# Phosphorylation changes after 1.5 h quizartinib in mouse Ba/F3 cells with juxtamembrane FLT3-ITD

Mouse Ba/F3 cells dependent on FLT3 with an internal tandem duplication in the juxtamembrane domain were treated with 20 nM quizartinib for 1.5 hours. Phosphopeptides from these cells were compared with those from untreated cells. Quizartinib inhibits FLT3, which normally drives STAT5, MAPK and PI3K-AKT-mTOR signalling.

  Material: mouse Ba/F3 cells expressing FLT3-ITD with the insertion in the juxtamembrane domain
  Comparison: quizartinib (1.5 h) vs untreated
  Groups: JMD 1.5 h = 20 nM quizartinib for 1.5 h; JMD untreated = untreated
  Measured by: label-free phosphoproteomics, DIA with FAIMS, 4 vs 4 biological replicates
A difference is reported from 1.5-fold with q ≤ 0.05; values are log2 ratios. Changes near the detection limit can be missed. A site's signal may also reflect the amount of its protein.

Of 10061 phosphorylation sites compared, 26 were higher and 96 lower in “JMD 1.5 h” than in “JMD untreated”.

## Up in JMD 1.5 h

| gene name | site | accession | protein name | log2 fold change | q |
| --- | --- | --- | --- | --- | --- |
| Rnf40 | S585 | Q3U319 | E3 ubiquitin-protein ligase BRE1B | +2.4 | 0.007 |
| Smim13 | S61 | E9Q942 | Small integral membrane protein 13 | +2.2 | 0.04 |
| Bud13 | S121 and/or S122 | Q8R149 | BUD13 homolog | +2.2 | 0.04 |
| Arhgef6 | S679 | Q8K4I3 | Rho guanine nucleotide exchange factor 6 | +1.7 | 0.01 |
| Tbc1d9b | S1155 | Q5SVR0 | TBC1 domain family member 9B | +1.7 | 0.03 |
| Herc1 | S2718 | E9PZP8 | HECT-type E3 ubiquitin transferase | +1.7 | 0.04 |
| Ktn1 | S75 | Q61595 | Kinectin | +1.5 | 0.02 |
| Tspyl1 | S3 | O88852 | Testis-specific Y-encoded-like protein 1 | +1.5 | 0.02 |
| Nudc | T108 | O35685 | Nuclear migration protein nudC | +1.5 | 0.009 |
| Itpr3 | S1832 | P70227 | Inositol 1,4,5-trisphosphate-gated calcium channel ITPR3 | +1.4 | 0.03 |
| Phka2 | S729 | Q8BWJ3 | Phosphorylase b kinase regulatory subunit alpha, liver isoform | +1.3 | 0.03 |
| Rprd2 | S777 | Q6NXI6 | Regulation of nuclear pre-mRNA domain-containing protein 2 | +1.2 | 0.02 |
| Babam1 | S53 | Q3UI43 | BRISC and BRCA1-A complex member 1 | +1.1 | 0.05 |
| Srrm1 | S448 | Q52KI8 | Serine/arginine repetitive matrix protein 1 | +1.1 | 0.02 |
| Sytl1 | S397 | Q99N80 | Synaptotagmin-like protein 1 | +1.1 | 0.02 |
| Setx | S1376 | A2AKX3 | Probable helicase senataxin | +1.0 | 0.05 |
| Mki67 | S2545 | E9PVX6 | Proliferation marker protein Ki-67 | +1.0 | 0.02 |
| Lsm11 | S18 | Q8BUV6 | U7 snRNA-associated Sm-like protein LSm11 | +1.0 | 0.03 |
| Atad2b | S941 | E9Q166 | ATPase family, AAA domain containing 2B | +1.0 | 0.03 |
| Msh6 | S827 | P54276 | DNA mismatch repair protein Msh6 | +1.0 | 0.04 |
| Slain2 | S87 | Q8CI08 | SLAIN motif-containing protein 2 | +1.0 | 0.05 |
| Fxr1 | S643 | Q61584 | RNA-binding protein FXR1 | +1.0 | 0.03 |
| Aff3 | S782 | P51827 | AF4/FMR2 family member 3 | +1.0 | 0.04 |
| Stxbp5 | S760 | Q8K400 | Syntaxin-binding protein 5 | +0.9 | 0.05 |
| Zfpm1 | S803 | O35615 | Zinc finger protein ZFPM1 | +0.9 | 0.05 |
| Hemgn | S213 | Q9ERZ0 | Hemogen | +0.9 | 0.04 |

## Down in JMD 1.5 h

| symbol | residue | accession | description | log2 fold change | q |
| --- | --- | --- | --- | --- | --- |
| Pcif1 | T150 | P59114 | mRNA (2'-O-methyladenosine-N(6)-)-methyltransferase | -3.9 | 0.02 |
| Larp4b | S518 | Q6A0A2 | La-related protein 4B | -3.6 | 0.01 |
| Phactr4 | S145 | Q501J7 | Phosphatase and actin regulator 4 | -3.3 | 0.02 |
| Chaf1a | S130 | Q9QWF0 | Chromatin assembly factor 1 subunit A | -3.2 | 0.009 |
| Arhgap6 | S365 | O54834 | Rho GTPase-activating protein 6 | -3.2 | 0.03 |
| Plekhg3 | S1136 | Q4VAC9 | Pleckstrin homology domain-containing family G member 3 | -3.2 | 0.009 |
| Fyb1 | S663 | O35601 | FYN-binding protein 1 | -2.9 | 0.01 |
| Lcp1 | S5 | Q61233 | Plastin-2 | -2.9 | 0.006 |
| Kdm5a | S223 | Q3UXZ9 | Lysine-specific demethylase 5A | -2.8 | 0.01 |
| Plekhg3 | S1141 | Q4VAC9 | Pleckstrin homology domain-containing family G member 3 | -2.8 | 0.02 |
| Nelfa | T277 | Q8BG30 | Negative elongation factor A | -2.5 | 0.007 |
| Taf9 | S149 | Q8VI33 | Transcription initiation factor TFIID subunit 9 | -2.4 | 0.01 |
| Med24 | S860 | Q99K74 | Mediator of RNA polymerase II transcription subunit 24 | -2.3 | 0.006 |
| Atf7 | T51 | Q8R0S1 | Cyclic AMP-dependent transcription factor ATF-7 | -2.3 | 0.006 |
| Atf2 | T51 | P16951 | Cyclic AMP-dependent transcription factor ATF-2 | -2.3 | 0.006 |
| Tsc22d4 | S271 | Q9EQN3 | TSC22 domain family protein 4 | -2.3 | 0.009 |
| Ric1 | T995 | Q69ZJ7 | Guanine nucleotide exchange factor subunit RIC1 | -2.3 | 0.02 |
| Tex2 | S265 | Q6ZPJ0 | Testis-expressed protein 2 | -2.3 | 0.006 |
| Tfeb | S108 | Q9R210 | Transcription factor EB | -2.2 | 0.05 |
| Tex2 | S269 | Q6ZPJ0 | Testis-expressed protein 2 | -2.2 | 0.006 |
| Iws1 | S667 | Q8C1D8 | Protein IWS1 homolog | -2.2 | 0.03 |
| Rps6ka3 | T365 | P18654 | Ribosomal protein S6 kinase alpha-3 | -2.2 | 0.006 |
| Ap3d1 | S755 | O54774 | AP-3 complex subunit delta-1 | -2.1 | 0.009 |
| Trrap | S775 | Q80YV3 | Transformation/transcription domain-associated protein | -2.1 | 0.02 |
| Bclaf1 | S275 | Q8K019 | Bcl-2-associated transcription factor 1 | -2.1 | 0.05 |
| Sh3pxd2a | S1029 | O89032 | SH3 and PX domain-containing protein 2A | -2.1 | 0.009 |
| Morc2a | S737 | Q69ZX6 | ATPase MORC2A | -2.0 | 0.05 |
| Washc2 | S832 | Q6PGL7 | WASH complex subunit 2 | -2.0 | 0.03 |
| Numa1 | S1974 | E9Q7G0 | Nuclear mitotic apparatus protein 1 | -2.0 | 0.05 |
| Cenpu | S182 | Q8C4M7 | Centromere protein U | -1.9 | 0.006 |
| Mapk3 | Y205 | Q63844 | Mitogen-activated protein kinase 3 | -1.9 | 0.03 |
| Rb1cc1 | S646 | Q9ESK9 | RB1-inducible coiled-coil protein 1 | -1.9 | 0.04 |
| Znf106 | T1036 | O88466 | Zinc finger protein 106 | -1.9 | 0.03 |
| Atf2 | T53 | P16951 | Cyclic AMP-dependent transcription factor ATF-2 | -1.9 | 0.009 |
| Sipa1l1 | S1547 | Q8C0T5 | Signal-induced proliferation-associated 1-like protein 1 | -1.9 | 0.02 |
| Tfeb | S113 | Q9R210 | Transcription factor EB | -1.9 | 0.04 |
| Wbp11 | S600 | Q923D5 | WW domain-binding protein 11 | -1.9 | 0.02 |
| Secisbp2 | S229 | Q3U1C4 | Selenocysteine insertion sequence-binding protein 2 | -1.8 | 0.009 |
| Pcm1 | S384 | Q9R0L6 | Pericentriolar material 1 protein | -1.8 | 0.02 |
| Nfix | S265 | P70257 | Nuclear factor 1 X-type | -1.8 | 0.02 |
| Larp4b | S570 | Q6A0A2 | La-related protein 4B | -1.8 | 0.01 |
| Mideas | T647 | E9Q2I4 | Mitotic deacetylase associated SANT domain protein | -1.8 | 0.05 |
| Mideas | S653 | E9Q2I4 | Mitotic deacetylase associated SANT domain protein | -1.8 | 0.05 |
| Spag9 | T217 | Q58A65 | C-Jun-amino-terminal kinase-interacting protein 4 | -1.8 | 0.04 |
| Ndrg3 | S335 | Q9QYF9 | Protein NDRG3 | -1.8 | 0.03 |
| Atf7 | T53 | Q8R0S1 | Cyclic AMP-dependent transcription factor ATF-7 | -1.8 | 0.007 |
| Cdc27 | S365 | A2A6Q5 | Cell division cycle protein 27 homolog | -1.8 | 0.02 |
| Thrap3 | S238 | Q569Z6 | Thyroid hormone receptor-associated protein 3 | -1.7 | 0.007 |
| Ppp1r12c | S411 | Q3UMT1 | Protein phosphatase 1 regulatory subunit 12C | -1.7 | 0.007 |
| Kat7 | S52 | Q5SVQ0 | Histone acetyltransferase KAT7 | -1.7 | 0.04 |
| Gab2 | Y603 | Q9Z1S8 | GRB2-associated-binding protein 2 | -1.7 | 0.03 |
| Svil | S220 | Q8K4L3 | Supervillin | -1.7 | 0.03 |
| Srrm1 | T414 | Q52KI8 | Serine/arginine repetitive matrix protein 1 | -1.7 | 0.01 |
| Map4k1 | S419 | P70218 | Mitogen-activated protein kinase kinase kinase kinase 1 | -1.6 | 0.009 |
| Mki67 | S128 | E9PVX6 | Proliferation marker protein Ki-67 | -1.6 | 0.04 |
| Ndrg3 | S334 | Q9QYF9 | Protein NDRG3 | -1.6 | 0.02 |
| Rps6kb2 | S423 | Q9Z1M4 | Ribosomal protein S6 kinase beta-2 | -1.6 | 0.03 |
| Rad18 | S103 | Q9QXK2 | E3 ubiquitin-protein ligase RAD18 | -1.5 | 0.05 |
| Rcsd1 | S68 | Q3UZA1 | CapZ-interacting protein | -1.5 | 0.02 |
| Nelfe | S51 | P19426 | Negative elongation factor E | -1.5 | 0.02 |
| Bcl9 | S104 | Q9D219 | B-cell CLL/lymphoma 9 protein | -1.5 | 0.03 |
| Skap2 | S5 | Q3UND0 | Src kinase-associated phosphoprotein 2 | -1.5 | 0.02 |
| Phactr4 | S285 | Q501J7 | Phosphatase and actin regulator 4 | -1.5 | 0.02 |
| Tomm70 | S108 | Q9CZW5 | Mitochondrial import receptor subunit TOM70 | -1.5 | 0.02 |
| Tom1 | S462 | O88746 | Target of Myb1 membrane trafficking protein | -1.5 | 0.02 |
| Rhbdf2 | S293 | Q80WQ6 | Inactive rhomboid protein 2 | -1.4 | 0.04 |
| Jun | S63 | P05627 | Transcription factor Jun | -1.4 | 0.02 |
| Rps6ka1 | S352 | P18653 | Ribosomal protein S6 kinase alpha-1 | -1.4 | 0.04 |
| Q922M7 | S193 | Q922M7 | Ashwin | -1.4 | 0.02 |
| Tra2a/Tra2b | S259 | Q6PFR5 | Transformer-2 protein homolog alpha | -1.4 | 0.01 |
| Kif15 | T1144 | Q6P9L6 | Kinesin-like protein KIF15 | -1.4 | 0.04 |
| Synrg | S1067 | Q5SV85 | Synergin gamma | -1.4 | 0.02 |
| Zc3hc1 | S406 | Q80YV2 | Zinc finger C3HC-type protein 1 | -1.4 | 0.02 |
| Srcap | T564 | A0A087WP63 | Snf2-related CREBBP activator protein | -1.4 | 0.05 |
| Nup153 | S339 | E9Q3G8 | Nuclear pore complex protein Nup153 | -1.3 | 0.02 |
| Ubash3b | S366 | Q8BGG7 | Ubiquitin-associated and SH3 domain-containing protein B | -1.3 | 0.04 |
| Rnf113a1 | S6 | Q8R3P8 | Ring finger protein 113A1 | -1.3 | 0.02 |
| Atxn2 | S702 | O70305 | Ataxin-2 | -1.3 | 0.02 |
| Ankle2 | S820 | Q6P1H6 | Ankyrin repeat and LEM domain-containing protein 2 | -1.3 | 0.04 |
| Slc9a1 | S801 | Q61165 | Sodium/hydrogen exchanger 1 | -1.3 | 0.04 |
| Phactr4 | S264 | Q501J7 | Phosphatase and actin regulator 4 | -1.3 | 0.04 |
| Plekhg3 | S1129 | Q4VAC9 | Pleckstrin homology domain-containing family G member 3 | -1.2 | 0.02 |
| Nfx1 | S81 | B1AY10 | Transcriptional repressor NF-X1 | -1.2 | 0.03 |
| Slc20a1 | S273 | Q61609 | Sodium-dependent phosphate transporter 1 | -1.2 | 0.05 |
| Slx9 | S38 | P58468 | Ribosome biogenesis protein SLX9 homolog | -1.2 | 0.02 |
| Baz2a | S1374 and/or S1377 | Q91YE5 | Bromodomain adjacent to zinc finger domain protein 2A | -1.2 | 0.04 |
| Snrnp70 | S226 | Q62376 | U1 small nuclear ribonucleoprotein 70 kDa | -1.1 | 0.02 |
| Sash3 | S142 | Q8K352 | SAM and SH3 domain-containing protein 3 | -1.1 | 0.05 |
| Ep400 | S741 | Q8CHI8 | E1A-binding protein p400 | -1.1 | 0.05 |
| Sh3pxd2a | S546 | O89032 | SH3 and PX domain-containing protein 2A | -1.0 | 0.04 |
| Znf638 | S1571 | Q61464 | Zinc finger protein 638 | -1.0 | 0.02 |
| Jakmip1 | T467 | Q8BVL9 | Janus kinase and microtubule-interacting protein 1 | -1.0 | 0.05 |
| Ppp1r18 | S224 | Q8BQ30 | Phostensin | -0.9 | 0.04 |
| Sema4c | S718 | Q64151 | Semaphorin-4C | -0.9 | 0.04 |
| Git1 | S605 | Q68FF6 | ARF GTPase-activating protein GIT1 | -0.9 | 0.05 |
| Thrap3 | S240 | Q569Z6 | Thyroid hormone receptor-associated protein 3 | -0.8 | 0.05 |

Tyr603 of the adaptor Gab2, which links FLT3 to PI3K and RAS signalling, loses phosphorylation. So does Thr365 of the ERK-activated kinase RSK2 (Rps6ka3). Phosphorylation falls on Tfeb Ser108 and on the Atf2 and Atf7 Thr51 sites, which may share a peptide. Several transcription and chromatin regulators also show strong drops.